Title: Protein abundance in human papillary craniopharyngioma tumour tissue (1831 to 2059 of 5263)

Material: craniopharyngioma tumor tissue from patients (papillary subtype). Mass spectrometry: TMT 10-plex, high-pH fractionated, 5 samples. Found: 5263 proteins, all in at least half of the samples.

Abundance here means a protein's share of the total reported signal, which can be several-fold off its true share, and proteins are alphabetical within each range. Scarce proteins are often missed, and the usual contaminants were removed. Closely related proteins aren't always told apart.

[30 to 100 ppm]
* A0A140VKA9 – Testis secretory sperm-binding protein Li 236P
* A8K005 – cDNA FLJ77896, highly similar to Homo sapiens Ras homolog enriched in brain (RHEB), mRNA
* A8K032 – Translocating chain-associated membrane protein
* A8K4S9 – Signal transducer and activator of transcription
* A8K5C2 – MTOR-associated protein MEAK7
* A8K6U0 – cDNA FLJ77572, highly similar to Homo sapiens intracellular membrane-associated calcium-independent phospholipase A2 gamma (IPLA2(GAMMA)), mRNA
* A8K8F0 – Glyoxalase domain-containing protein 4
* A8K940 – cDNA FLJ77630, highly similar to Homo sapiens BPY2 interacting protein 1, mRNA
* AASS – Aminoadipate-semialdehyde synthase
* ACAD8 – Isobutyryl-CoA dehydrogenase, mitochondrial
* ACADS – Short-chain acyl-CoA dehydrogenase
* ACOT11 – Acyl-coenzyme A thioesterase 11
* ACTA2 – ACTA2 protein
* ACTL6A – Actin-like protein 6A
* ACTR10 – Actin-related protein 10
* AFM – Afamin
* AGO2 – Protein argonaute-2
* ALOX5AP – Arachidonate 5-lipoxygenase-activating protein
* APEH – Acylamino-acid-releasing enzyme
* ARFGEF1 – ADP-ribosylation factor guanine nucleotide-exchange factor 1(Brefeldin A-inhibited), isoform CRA_a
* ARHGEF7 – Rho guanine nucleotide exchange factor 7
* ARVCF – Splicing regulator ARVCF
* AZGP1 – Zinc-alpha-2-glycoprotein
* B2R5R5 – cDNA, FLJ92583, highly similar to Homo sapiens glycogenin (GYG), mRNA
* B2R960 – cDNA, FLJ94230, highly similar to Homo sapiens thioredoxin-like 1 (TXNL1), mRNA
* B2RAF9 – Suppressor of tumorigenicity 14 protein homolog
* B2RBB2 – cDNA, FLJ95416, highly similar to Homo sapiens phosphatidylinositol glycan, class S (PIGS), mRNA
* B3KQ45 – cDNA FLJ32798 fis, clone TESTI2002498, highly similar to Homo sapiens membrane protein, palmitoylated 7 (MAGUK p55 subfamily member 7) (MPP7), mRNA
* B3KQF4 – cDNA FLJ90373 fis, clone NT2RP2004606, highly similar to Metalloproteinase inhibitor 1
* B4DJV9 – cDNA FLJ60607, highly similar to Acyl-protein thioesterase 1 (EC 3.1.2.-)
* B4DKQ5 – cDNA FLJ54710, highly similar to Target of Myb protein 1
* B4DRM3 – cDNA FLJ54492, highly similar to Eukaryotic translation initiation factor 4B
* B4DT57 – cDNA FLJ61383, highly similar to Serine/threonine-protein kinase 24 (EC 2.7.11.1)
* B4DUV1 – Fibulin-1
* B4E2S3 – cDNA FLJ56561
* B7Z4T6 – Nuclear factor 1
* B7Z8E7 – cDNA FLJ55400, highly similar to Protein OS-9
* B7Z9B1 – cDNA FLJ52398, highly similar to Cadherin-13
* BAZ1B – Tyrosine-protein kinase BAZ1B
* BDH2 – 3-hydroxybutyrate dehydrogenase, type 2, isoform CRA_b
* BICD2 – Protein bicaudal D homolog 2
* BST2 – Bone marrow stromal antigen 2
* C4BPB – C4b-binding protein beta chain
* CAB39 – Calcium-binding protein 39
* CACYBP – Calcyclin binding protein, isoform CRA_a
* CADM1 – Cell adhesion molecule 1 isoform A
* CARS1 – Cysteine--tRNA ligase, cytoplasmic
* CD151 – CD151 antigen
* CD36 – CD36 antigen (Collagen type I receptor, thrombospondin receptor)
* CD55 – Complement decay-accelerating factor
* CHCHD6 – MICOS complex subunit
* CHDH – Choline dehydrogenase, isoform CRA_a
* CIRBP – Cold inducible RNA binding protein, isoform CRA_c
* CLCC1 – Chloride channel CLIC-like 1, isoform CRA_b
* CLPP – ATP-dependent Clp protease proteolytic subunit, mitochondrial
* COASY – Bifunctional coenzyme A synthase
* COL8A1 – Collagen alpha-1(VIII) chain
* CPM – Carboxypeptidase M
* CRELD1 – Protein disulfide isomerase CRELD1
* CSPG4 – Chondroitin sulfate proteoglycan 4
* CTSA – Carboxypeptidase
* CUL5 – Cullin-5
* DAZAP1 – DAZ associated protein 1 isoform 1
* DCLK1 – Serine/threonine-protein kinase DCLK1
* DDRGK1 – DDRGK domain-containing protein 1
* DDX18 – RNA helicase
* DDX27 – Probable ATP-dependent RNA helicase DDX27
* DHX36 – ATP-dependent DNA/RNA helicase DHX36
* DKFZp666D193 – Peptidylprolyl isomerase
* DNAJC10 – DnaJ homolog subfamily C member 10
* DNCL1 – DNCL1 protein
* DOCK7 – Dedicator of cytokinesis protein 7
* DPM1 – Dolichol-phosphate mannosyltransferase subunit 1
* EMC2 – ER membrane protein complex subunit 2
* EPB41 – Protein 4.1
* EPS15 – Epidermal growth factor receptor substrate 15
* EPS15L1 – Epidermal growth factor receptor substrate 15-like 1
* ERC1 – ELKS/Rab6-interacting/CAST family member 1
* FAHD2A – Oxaloacetate tautomerase FAHD2A, mitochondrial
* FCER1G – High affinity immunoglobulin epsilon receptor subunit gamma
* FCGR2A – Low affinity immunoglobulin gamma Fc region receptor II-a
* FKBP4 – Peptidyl-prolyl cis-trans isomerase FKBP4
* FKBP8 – Peptidyl-prolyl cis-trans isomerase FKBP8
* FMNL2 – Formin-like protein 2
* FN3K – Fructosamine-3-kinase
* GADD45GIP1 – Large ribosomal subunit protein mL64
* GK – Glycerol kinase
* GSPT2 – Eukaryotic peptide chain release factor GTP-binding subunit ERF3B
* GSTM4 – Glutathione S-transferase Mu 4
* GTF2A2 – Transcription initiation factor IIA subunit 2
* H3-3A – Histone H3.3
* hCG_1640809 – HCG1640809, isoform CRA_b
* hCG_19665 – HCG19665, isoform CRA_a
* HEBP1 – Heme-binding protein 1
* HINT3 – Adenosine 5'-monophosphoramidase HINT3
* HLA-DPA1 – HLA class II histocompatibility antigen, DP alpha 1 chain
* HMGA1 – High mobility group AT-hook 1, isoform CRA_b
* HNRPLL – Heterogeneous nuclear ribonucleoprotein L-like isoform 2
* HTATSF1 – 17S U2 SnRNP complex component HTATSF1
* HTRA2 – Serine protease HTRA2, mitochondrial
* IMAP1 – Immunity associated protein 1
* INF2 – Inverted formin-2
* IPO7 – Importin-7
* IRF6 – Interferon regulatory factor 6
* ISOC1 – Isochorismatase domain-containing protein 1
* ITGAX – Integrin alpha-X
* ITIH3 – Inter-alpha-trypsin inhibitor heavy chain H3
* JTV1 – JTV1 gene, isoform CRA_a
* KDM1A – Lysine-specific histone demethylase 1A
* LAMTOR1 – Ragulator complex protein LAMTOR1
* LPP – LPP protein
* LRRC8A – Leucine rich repeat containing 8 family, member A, isoform CRA_a
* LSAMP – Limbic system-associated membrane protein
* LTF – Lactoferrin
* MAP1A – Microtubule-associated protein 1A
* MAPK3 – Mitogen-activated protein kinase
* MAPRE2 – Microtubule-associated protein RP/EB family member 2
* MCFD2 – Multiple coagulation factor deficiency protein 2
* MFAP2 – Microfibrillar-associated protein 2
* MICU1 – Calcium uptake protein 1, mitochondrial
* MINK1 – Misshapen-like kinase 1
* Mprip-Ntrk1 – Tyrosine-protein kinase receptor
* MRE11 – Double-strand break repair protein MRE11
* MRP63 – Mitochondrial ribosomal protein 63, isoform CRA_a
* MRPL28 – Large ribosomal subunit protein bL28m
* MRPL4 – 39S ribosomal protein L4, mitochondrial
* MRPL49 – Large ribosomal subunit protein mL49
* MRPS26 – Small ribosomal subunit protein mS26
* MRPS34 – 28S ribosomal protein S34, mitochondrial
* MTARC2 – Mitochondrial amidoxime reducing component 2
* MTREX – Exosome RNA helicase MTR4
* MYCBP2 – E3 ubiquitin-protein ligase MYCBP2
* NCBP1 – Nuclear cap-binding protein subunit 1
* ND5 – NADH-ubiquinone oxidoreductase chain 5
* NDRG2 – Protein NDRG2
* NDUFB11 – NADH dehydrogenase [ubiquinone] 1 beta subcomplex subunit 11, mitochondrial
* NEFM – Neurofilament medium polypeptide
* NFIX – Nuclear factor 1
* NFKB1 – Nuclear factor NF-kappa-B p105 subunit
* NOGOC – Reticulon
* NUP58 – Nucleoporin p58/p45
* NUP85 – Nuclear pore complex protein Nup85
* ORMDL3 – ORM1-like protein 3
* OSBP – Oxysterol-binding protein 1
* P3H1 – Prolyl 3-hydroxylase 1
* PARVA – Alpha-parvin
* PDCD11 – Protein RRP5 homolog
* PEA15 – Astrocytic phosphoprotein PEA-15
* PGAM5 – Serine/threonine-protein phosphatase PGAM5, mitochondrial
* PHB – Prohibitin, isoform CRA_a
* PKM2 – Pyruvate kinase
* PMP2 – Myelin P2 protein
* POLR2A – DNA-directed RNA polymerase subunit
* PPIH – Peptidyl-prolyl cis-trans isomerase
* PPME1 – Protein phosphatase methylesterase 1
* PPOX – Protoporphyrinogen oxidase
* PPP1CA – Serine/threonine-protein phosphatase PP1-alpha catalytic subunit
* PRKAA1 – 5'-AMP-activated protein kinase catalytic subunit alpha-1
* PRKAR1A – cAMP-dependent protein kinase type I-alpha regulatory subunit
* PROM2 – Prominin 2, isoform CRA_a
* PRTN3 – Myeloblastin
* PSM8 – Proteasome subunit beta type
* PTPN11 – Tyrosine-protein phosphatase non-receptor type 11
* PTPN23 – Tyrosine-protein phosphatase non-receptor type 23
* Q0PNF2 – Stabilin-1
* Q13344 – Fus-like protein
* Q5D1D5 – Guanylate binding protein 1
* RAD21 – RAD21 homolog (S. pombe), isoform CRA_a
* RALGAPB – Ral GTPase-activating protein subunit beta
* RCN2 – Reticulocalbin-2
* RDH10 – Retinol dehydrogenase 10
* RDH13 – Retinol dehydrogenase 13
* RDH14 – Putative uncharacterized protein RDH14
* RHOB – Rho-related GTP-binding protein RhoB
* RHOT1 – Mitochondrial Rho GTPase 1
* RNF213 – E3 ubiquitin-protein ligase RNF213
* RPL36 – Large ribosomal subunit protein eL36
* RPS21 – RPS21 protein
* SCG3 – Secretogranin-3
* SCPEP1 – Retinoid-inducible serine carboxypeptidase
* SEC16A – Protein transport protein Sec16A
* SEH1L – Nucleoporin SEH1
* SELENOF – Selenoprotein F
* SERPINE2 – Glia-derived nexin
* SF1 – Splicing factor 1
* SLC25A46 – Mitochondrial outer membrane protein SLC25A46
* SLC26A2 – Sulfate transporter
* SLC9A3R2 – SLC9A3R2 protein
* SMPD4 – Sphingomyelin phosphodiesterase 4
* SNAP23 – Synaptosomal-associated protein 23
* SNRPD1 – Small nuclear ribonucleoprotein Sm D1
* SNRPF – Small nuclear ribonucleoprotein F
* SNX17 – Sorting nexin-17
* SNX27 – Sorting nexin-27
* SPARC – Secreted protein, acidic, cysteine-rich (Osteonectin), isoform CRA_a
* SPINT1 – Kunitz-type protease inhibitor 1
* SRP54 – Signal recognition particle subunit SRP54
* SRRM1 – Serine/arginine repetitive matrix 1 isoform 2
* STEAP3 – Metalloreductase STEAP3
* SUPV3L1 – ATP-dependent RNA helicase SUPV3L1, mitochondrial
* SUSD2 – Sushi domain containing 2, isoform CRA_a
* SVIL – Supervillin
* TARS2 – Threonine--tRNA ligase, mitochondrial
* TBK1 – Serine/threonine-protein kinase TBK1
* TES – Testis derived transcript (3 LIM domains)
* THBS2 – Thrombospondin-2
* TIMM13 – Mitochondrial import inner membrane translocase subunit Tim13
* TIMP2 – Metalloproteinase inhibitor 2
* TIPRL – TIP41-like protein
* TMED1 – Transmembrane emp24 domain-containing protein 1
* TMED3 – Transmembrane emp24 domain-containing protein 3
* TMEM113 – Transmembrane protein 113, isoform CRA_a
* TMEM16K – Anoctamin
* TMEM214 – Transmembrane protein 214
* TPPP3 – Tubulin polymerization-promoting protein family member 3
* TRMT10C – tRNA methyltransferase 10 homolog C
* TST – Thiosulfate sulfurtransferase
* TUBB4A – Tubulin beta-4A chain
* TUBG1 – Tubulin gamma-1 chain
* UBE2M – NEDD8-conjugating enzyme Ubc12
* UBXN4 – UBX domain-containing protein 4
* UBXN6 – UBX domain-containing protein 6
* VGF – Neurosecretory protein VGF
* VSIG8 – V-set and immunoglobulin domain-containing protein 8
* VWA2 – von Willebrand factor A domain-containing protein 2
* XPR1 – Xenotropic and polytropic retrovirus receptor, isoform CRA_a
* ZC3HAV1 – Zinc finger CCCH-type antiviral protein 1
* ZNF207 – BUB3-interacting and GLEBS motif-containing protein ZNF207
* ZYX – Zyxin